NDRG1 – Protein NDRG1 in Homo sapiens (entries 1 to 250 of 1251)

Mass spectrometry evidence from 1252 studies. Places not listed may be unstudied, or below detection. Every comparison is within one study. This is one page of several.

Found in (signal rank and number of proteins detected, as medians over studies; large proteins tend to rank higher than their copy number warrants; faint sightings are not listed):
• intestinal organoid monolayers (Homo sapiens with microbial community)	no. 43 of 6300 (1 study)
• LP-1 cells	no. 52 of 8100 (1 study)
• bronchial epithelial cells (Homo sapiens with Severe acute respiratory syndrome-related coronavirus)	no. 62 of 5400 (1 study)
• bronchial epithelial cells (Homo sapiens with Severe acute respiratory syndrome coronavirus 2)	no. 64 of 5400 (1 study)
• VCaP cells	no. 96 of 6300 (2 studies, 87 to 110)
• UMRC-2 cells	no. 60 of 2400 (1 study)
• NCI-H660 cells	no. 130 of 9500 (1 study)
• intestinal epithelial cell monolayers	no. 120 of 5500 (1 study)
• jejunal enteroids	no. 140 of 6700 (1 study)
• HCC1937 cells	no. 120 of 4100 (1 study)
• prostate cancer organoids	no. 160 of 7100 (1 study)
• head and neck squamous cell carcinoma tumor	no. 180 of 9200 (1 study)
• jejunal mucosa	no. 160 of 6400 (1 study)
• prostate tumor orthograft (Homo sapiens with Mus musculus)	no. 110 of 3000 (1 study)
• A431/CCKBR cells	no. 130 of 3500 (1 study)
• 3D intestinal model (Homo sapiens with Entamoeba histolytica)	no. 86 of 1200 (1 study)
• RCC4 cells	no. 200 of 6300 (1 study)
• skin dermal-epidermal junction	no. 77 of 920 (1 study)
• PeTa cells	no. 160 of 3700 (1 study)
• ileal surface epithelium	no. 91 of 1100 (1 study)
• A-498 cells	no. 210 of 5300 (2 studies, 88 to 320)
• motor cortex	no. 160 of 3000 (1 study)
• paraganglioma	no. 180 of 3500 (1 study)
• semen	no. 130 of 1800 (1 study)
• OPM-2 cells	no. 280 of 8100 (1 study)
• BxPC-3 cells	no. 180 of 3300 (3 studies, 180 to 660)
• tumor interstitial fluid	no. 120 of 1400 (2 studies, 100 to 140)
• skin organoid epidermis	no. 270 of 7100 (1 study)
• jejunal enterocytes	no. 260 of 6200 (1 study)
• HBEC3-KT cells	no. 230 of 4600 (1 study)
• urothelial cells	no. 310 of 7500 (1 study)
• urothelial cells (Homo sapiens with BK polyomavirus)	no. 320 of 7500 (1 study)
• enteroids	no. 290 of 6300 (1 study)
• amnion	no. 180 of 2100 (1 study)
• kidney tubules	no. 280 of 5000 (1 study)
• 3D intestinal model	no. 140 of 1100 (1 study)
• oral squamous cell carcinoma	no. 300 of 4600 (1 study)
• organotypic epidermis	no. 390 of 6700 (1 study)
• meningioma	no. 160 of 1100 (3 studies, 150 to 170)
• HepAD38 cells	no. 330 of 4400 (1 study)
• 786-O cells	no. 240 of 2200 (1 study)
• N/TERT keratinocytes	no. 350 of 4700 (1 study)
• JJN-3 cells	no. 490 of 8400 (1 study)
• HGEK-16 gingival keratinocytes (Homo sapiens with Aggregatibacter aphrophilus)	no. 310 of 3300 (1 study)
• metastatic pancreatic ductal adenocarcinoma tumor	no. 460 of 7000 (1 study)
• colon organoids	no. 390 of 4800 (2 studies, 69 to 700)
• ileum	no. 330 of 3500 (1 study)
• seminal plasma	no. 160 of 780 (1 study)
• oral squamous cell carcinoma tissue	no. 240 of 1700 (1 study)
• kidney tubulointerstitium	no. 480 of 6800 (1 study)
• SCaBER cells	no. 430 of 5400 (1 study)
• prostate tumor xenograft	no. 240 of 1500 (1 study)
• articular chondrocytes	no. 390 of 4000 (2 studies, 350 to 430)
• SCC-25 cells	no. 360 of 3300 (1 study)
• keratinocytes	no. 410 of 4100 (6 studies, 190 to 1600)
• placenta barrier model	no. 540 of 7000 (1 study)
• retina	no. 420 of 4100 (2 studies, 350 to 480)
• lung tumor	no. 450 of 4700 (5 studies, 230 to 1300)
• colon goblet cells	no. 550 of 6800 (1 study)
• vestibular schwannoma	no. 150 of 530 (1 study)
• HGEK-16 gingival keratinocytes (Homo sapiens with Aggregatibacter actinomycetemcomitans)	no. 390 of 3300 (1 study)
• lens	no. 200 of 880 (2 studies, 190 to 220)
• AML cells	no. 530 of 6000 (3 studies, 280 to 1900)
• Ishikawa cells	no. 440 of 3900 (1 study)
• HEK293 Flp-In cells	no. 650 of 8400 (1 study)
• adipose-derived stem cells	no. 390 of 3100 (1 study)
• bronchial epithelial cells	no. 440 of 3700 (3 studies, 47 to 880)
• white matter	no. 330 of 2000 (6 studies, 200 to 520)
• HPDE cells	no. 370 of 2500 (1 study)
• monocytes (Homo sapiens with Zika virus)	no. 400 of 2800 (1 study)
• LM3 cells	no. 540 of 5300 (1 study)
• NCI-H838 cells	no. 420 of 3100 (1 study)
• colon mucosa	no. 460 of 3700 (4 studies, 350 to 700)
• kidney cortex	no. 520 of 4600 (2 studies, 340 to 690)
• colorectal adenoma	no. 560 of 5200 (2 studies, 240 to 880)
• peripheral nerve	no. 160 of 450 (1 study)
• VL-17A cells	no. 610 of 6100 (1 study)
• ERα-CALUX cells	no. 540 of 4700 (1 study)
• epidermis	no. 360 of 2100 (4 studies, 150 to 560)
• cultured adipocytes	no. 620 of 6000 (1 study)
• premotor cortex	no. 480 of 3700 (1 study)
• HGEK-16 gingival keratinocytes (Homo sapiens with Aggregatibacter aphrophilus with Aggregatibacter actinomycetemcomitans)	no. 460 of 3300 (1 study)
• NCI-H1568 cells	no. 690 of 7200 (1 study)
• esophagus	no. 430 of 2800 (6 studies, 180 to 1200)
• prostate	no. 420 of 2500 (4 studies, 290 to 800)
• PC-3 and PC-3M cells	no. 430 of 2600 (1 study)
• HGEK-16 gingival keratinocytes	no. 470 of 3100 (1 study)
• cervix	no. 180 of 460 (1 study)
• Huh7 cells (Homo sapiens with Dengue virus)	no. 360 of 1800 (1 study)
• HCA2 fibroblasts	no. 380 of 2000 (1 study)
• Huh7 cells (Homo sapiens with Poliovirus)	no. 360 of 1800 (1 study)
• kidney	no. 470 of 3000 (9 studies, middle half 390 to 740)
• trigeminal ganglion	no. 410 of 2300 (1 study)
• SK-BR-3 cells	no. 650 of 5600 (3 studies, 270 to 1500)
• aortic valve	no. 540 of 3800 (1 study)
• liver metastasis	no. 760 of 7000 (1 study)
• pancreatic ductal adenocarcinoma xenograft (Homo sapiens with Mus musculus)	no. 480 of 2800 (1 study)
• sperm	no. 460 of 2600 (9 studies, middle half 320 to 980)
• dental pulp	no. 270 of 870 (1 study)
• UPMM2 cells	no. 500 of 3000 (1 study)
• glioblastoma tumor	no. 520 of 3100 (1 study)
• synovial fibroblasts	no. 440 of 2200 (3 studies, 220 to 900)
• thoracic aorta	no. 780 of 6800 (1 study)
• Huh7 cells (Homo sapiens with Zika virus)	no. 400 of 1800 (1 study)
• OECM-1 cells	no. 770 of 6700 (1 study)
• ovarian carcinoma	no. 630 of 4400 (1 study)
• lung	no. 540 of 3200 (10 studies, middle half 410 to 670)
• colon cancer cells	no. 750 of 6100 (1 study)
• intestine	no. 470 of 2400 (2 studies, 380 to 550)
• glomerulus	no. 410 of 1800 (4 studies, 360 to 760)
• ovarian tumor	no. 830 of 7300 (3 studies, 530 to 870)
• THP-1 cells (Homo sapiens with Mycobacterium marinum)	no. 540 of 3100 (1 study)
• epidermal keratinocytes	no. 550 of 2900 (3 studies, 190 to 900)
• high-grade glioma	no. 680 of 4600 (1 study)
• Flp-In 293 cells	no. 880 of 7700 (1 study)
• meibomian gland carcinoma cells	no. 620 of 3800 (1 study)
• colon	no. 670 of 4400 (7 studies, 480 to 1800)
• cartilage chondrocytes	no. 570 of 3100 (1 study)
• memory T cells	no. 760 of 5500 (1 study)
• femoral artery	no. 620 of 3600 (1 study)
• OCI-AML3 cells	no. 680 of 4300 (3 studies, 480 to 990)
• bile duct	no. 700 of 4600 (1 study)
• substantia nigra	no. 720 of 4800 (3 studies, 610 to 1600)
• carotid artery	no. 480 of 2200 (1 study)
• Hs68 cells	no. 360 of 1200 (1 study)
• brainstem	no. 660 of 4000 (1 study)
• PC-3 cells	no. 760 of 5200 (9 studies, middle half 620 to 1100)
• pancreatic neuroendocrine neoplasm	no. 880 of 7000 (1 study)
• HEK293T cells (Homo sapiens with Severe acute respiratory syndrome coronavirus 2)	no. 770 of 5200 (1 study)
• neural retina	no. 300 of 810 (1 study)
• NCH82 cells	no. 550 of 2600 (1 study)
• gingiva	no. 410 of 1400 (1 study)
• amygdala	no. 450 of 1700 (1 study)
• pancreatic stroma	no. 490 of 2000 (1 study)
• melanoma tumor	no. 570 of 2700 (1 study)
• hippocampus	no. 700 of 4100 (4 studies, 520 to 1100)
• Expi293F cells	no. 640 of 3400 (1 study)
• MOLM-13 cells	no. 840 of 5800 (3 studies, 380 to 1200)
• HMEC-1 cells	no. 640 of 3300 (1 study)
• lung adenocarcinoma	no. 770 of 4800 (2 studies, 630 to 910)
• esophageal epithelium	no. 560 of 2500 (1 study)
• MCF7-TR cells	no. 410 of 1300 (1 study)
• SaOS-2 cells	no. 960 of 7000 (1 study)
• induced hepatocytes	no. 880 of 5900 (1 study)
• liver endothelial cells	no. 1100 of 8400 (1 study)
• activated CD4+ T cells	no. 680 of 3400 (1 study)
• skin	no. 570 of 2400 (14 studies, middle half 340 to 830)
• kidney endothelial cells	no. 1100 of 8500 (1 study)
• cardiac fibroblasts	no. 730 of 3900 (1 study)
• infrarenal aorta	no. 560 of 2300 (1 study)
• lung endothelial cells	no. 1100 of 8500 (1 study)
• H441 cells	no. 1000 of 7600 (3 studies, 550 to 1700)
• frontal cortex	no. 710 of 3500 (6 studies, 470 to 1700)
• urothelial tumor cells	no. 730 of 3700 (1 study)
• cortical plate	no. 610 of 2600 (1 study)
• telencephalic organoids	no. 920 of 5900 (1 study)
• duodenum	no. 440 of 1300 (2 studies, 220 to 650)
• monocyte-derived mature dendritic cells (Homo sapiens with Human alphaherpesvirus 2)	no. 750 of 3900 (1 study)
• pancreatic tumor	no. 870 of 5100 (4 studies, 510 to 1600)
• regulatory T cells	no. 680 of 3100 (1 study)
• cancer-associated fibroblasts	no. 1000 of 6700 (2 studies, 900 to 1100)
• craniopharyngioma	no. 740 of 3600 (1 study)
• Huh7 xenograft tumor (Homo sapiens with Mus musculus)	no. 820 of 4400 (1 study)
• HFFF-TERT fibroblasts (Homo sapiens with human cytomegalovirus)	no. 940 of 5800 (1 study)
• ovary	no. 750 of 3600 (2 studies, 740 to 770)
• temporal cortex	no. 870 of 4800 (2 studies, 640 to 1100)
• AMO-1 cells	no. 920 of 5300 (1 study)
• cerebral cortex	no. 930 of 5500 (5 studies, 440 to 1900)
• EBC-1 cells	no. 890 of 5000 (2 studies, 480 to 1300)
• mature monocyte-derived dendritic cells (Homo sapiens with human herpesvirus 1)	no. 780 of 3800 (1 study)
• dorsolateral prefrontal cortex	no. 680 of 2800 (1 study)
• WM239A cells	no. 1100 of 7200 (1 study)
• endothelial colony forming cells	no. 1200 of 8300 (1 study)
• MFM223 and MDA-MB-231 cells	no. 1100 of 6900 (1 study)
• sputum	no. 570 of 1900 (2 studies, 270 to 870)
• CD4+ T cells	no. 1100 of 7700 (3 studies, 830 to 4600)
• patient-derived glioblastoma cells	no. 840 of 4100 (1 study)
• mature monocyte-derived dendritic cells (Homo sapiens with human herpesvirus 2)	no. 820 of 3800 (1 study)
• JHOC-5 cells	no. 1100 of 6900 (2 studies, 1000 to 1200)
• mitral valve	no. 730 of 3000 (1 study)
• circulating osteoprogenitor cells	no. 720 of 2900 (1 study)
• SK-OV-3 cells	no. 840 of 3900 (5 studies, 150 to 3200)
• glomeruli	no. 840 of 3800 (2 studies, 490 to 1200)
• saliva (microbial community with Homo sapiens)	no. 450 of 1100 (1 study)
• aortic smooth muscle cells	no. 980 of 5300 (1 study)
• monocyte-derived mature dendritic cells (Homo sapiens with Human alphaherpesvirus 1)	no. 840 of 3900 (1 study)
• epidermis of skin equivalent	no. 820 of 3700 (1 study)
• iris	no. 720 of 2800 (1 study)
• cardiac endothelial cells	no. 1300 of 8400 (1 study)
• spleen	no. 780 of 3200 (1 study)
• induced regulatory T cells	no. 810 of 3500 (1 study)
• CD8+ T cell clones	no. 730 of 2800 (1 study)
• ARPE-19 cells	no. 1100 of 6600 (2 studies, 1100 to 1200)
• epithelial cells	no. 740 of 2900 (1 study)
• sonicate fluid	no. 730 of 2700 (1 study)
• saliva	no. 450 of 1000 (2 studies, 410 to 500)
• OCI-AML2 cells	no. 1000 of 5200 (2 studies, 910 to 1100)
• T-REx-293 cells	no. 1200 of 7100 (2 studies, 1100 to 1300)
• low-grade serous ovarian carcinoma cell lines	no. 1000 of 5500 (1 study)
• Calu-3 cells (Homo sapiens with Severe acute respiratory syndrome coronavirus 2)	no. 1200 of 7400 (3 studies, 680 to 4500)
• HSB-2 cells	no. 820 of 3300 (1 study)
• thyroid gland	no. 910 of 4100 (2 studies, 850 to 970)
• osteoblasts	no. 1200 of 7100 (1 study)
• meninges	no. 700 of 2400 (1 study)
• WaGa cells (Homo sapiens with Merkel cell polyomavirus)	no. 920 of 4200 (1 study)
• SIG-M5 cells	no. 1100 of 5800 (1 study)
• OE33 cells	no. 970 of 4600 (2 studies, 660 to 1300)
• choroid plexus organoids	no. 1100 of 6300 (1 study)
• sensorimotor cortex	no. 820 of 3200 (1 study)
• brain	no. 990 of 4700 (5 studies, 410 to 2200)
• visceral adipose tissue	no. 690 of 2300 (3 studies, 630 to 870)
• liver sinusoidal endothelial cells	no. 1200 of 6800 (1 study)
• 22Rv1 cells	no. 1000 of 4900 (7 studies, 700 to 2200)
• subcutaneous adipose tissue	no. 810 of 3100 (4 studies, 360 to 1600)
• HPAC cells	no. 1100 of 6100 (1 study)
• SNU-475 cells	no. 470 of 1000 (1 study)
• bone marrow mesenchymal progenitor cells	no. 860 of 3500 (1 study)
• HEK293 cells	no. 1100 of 5900 (46 studies, middle half 730 to 1900)
• CuFi-5 cells	no. 900 of 3700 (1 study)
• gingival crevicular fluid (Homo sapiens with microbial community)	no. 740 of 2500 (1 study)
• dermal fibroblasts	no. 1100 of 5300 (10 studies, middle half 920 to 1200)
• urinary bladder	no. 830 of 3100 (2 studies, 640 to 1000)
• small intestine epithelium	no. 450 of 890 (1 study)
• nasal mucosa	no. 440 of 860 (1 study)
• breast tumor	no. 920 of 3700 (8 studies, middle half 640 to 1100)
• fibroblasts (Homo sapiens with human cytomegalovirus)	no. 1200 of 6600 (1 study)
• ECRF24 cells	no. 880 of 3300 (1 study)
• patient-derived tumoroids	no. 1200 of 6600 (1 study)
• MD55A3 cells	no. 1300 of 7700 (1 study)
• bone marrow mesenchymal stromal cells	no. 1100 of 4800 (2 studies, 780 to 1300)
• UPMM3 cells	no. 870 of 3200 (1 study)
• naive T cells	no. 1100 of 5400 (1 study)
• testicular peritubular cells	no. 780 of 2600 (2 studies, 750 to 810)
• HK-2 cells (Homo sapiens with Severe acute respiratory syndrome coronavirus 2)	no. 1000 of 4300 (1 study)
• OVCAR-3 cells	no. 1200 of 6000 (2 studies)
• pericytes (Homo sapiens with Human immunodeficiency virus 1 with Severe acute respiratory syndrome coronavirus 2)	no. 1200 of 6500 (1 study)
• AsPC-1 cells	no. 980 of 4000 (3 studies, 760 to 1900)
• Huh1 cells	no. 1200 of 5900 (2 studies, 1100 to 1300)
• SNU-387 cells	no. 1200 of 6300 (2 studies, 1200 to 1300)
• terminal ileum	no. 610 of 1500 (1 study)
• PL-21 cells	no. 1200 of 5700 (1 study)
• 1321N1 cells	no. 1600 of 11000 (1 study)
• monocyte-derived mature dendritic cells	no. 980 of 3900 (1 study)
• tear fluid	no. 820 of 2700 (6 studies, 630 to 1100)
• NCI-H1975 cells	no. 1200 of 5500 (2 studies, 1000 to 1300)
• middle temporal gyrus	no. 900 of 3200 (1 study)
• A431 cells	no. 1200 of 6200 (4 studies, 320 to 2600)
• MDA-MB-231 cells	no. 1000 of 4300 (38 studies, middle half 550 to 1900)
• cytotrophoblast progenitor cells	no. 860 of 2900 (1 study)
• H4 cells	no. 1100 of 5100 (1 study)